## UNC5CL (UNC5C-like protein) in Homo sapiens

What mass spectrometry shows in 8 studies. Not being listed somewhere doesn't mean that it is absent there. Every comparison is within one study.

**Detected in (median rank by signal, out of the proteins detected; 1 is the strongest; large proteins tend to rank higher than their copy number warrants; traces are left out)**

- SK-BR-3 cells — #1000 of 3200 (1 study)
- jejunal enterocytes — #3100 of 6200 (1 study)
- kidney cortex — #3300 of 6200 (1 study)
- jejunal mucosa — #4000 of 6400 (1 study)
- induced pluripotent stem cells — #5100 of 7900 (1 study)

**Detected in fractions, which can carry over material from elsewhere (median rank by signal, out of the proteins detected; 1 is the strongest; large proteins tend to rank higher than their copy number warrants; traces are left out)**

- amniotic fluid, extracellular vesicles — #700 of 3400 (1 study)

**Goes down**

- extracellular vesicles isolated from human amniotic fluid | term vs second trimester gestation | quantified only in Second trimester (n=6)
- early-stage non-small cell lung cancer tumours | squamous cell carcinoma vs adenocarcinoma | 2.2x (n=32)
- early-stage non-small cell lung cancer tumours | large cell carcinoma vs adenocarcinoma | 1.5x (n=22)
- early-stage non-small cell lung cancer tumours | large cell neuroendocrine carcinoma vs adenocarcinoma | 2.1x (n=10)

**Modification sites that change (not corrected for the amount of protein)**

- S104 phosphorylation (Q8IV45): human RPE1 epithelial cells | DYRK1B-SFB overexpression (doxycycline, 36 h) vs DYRK1B control line | 1.6x higher (n=2)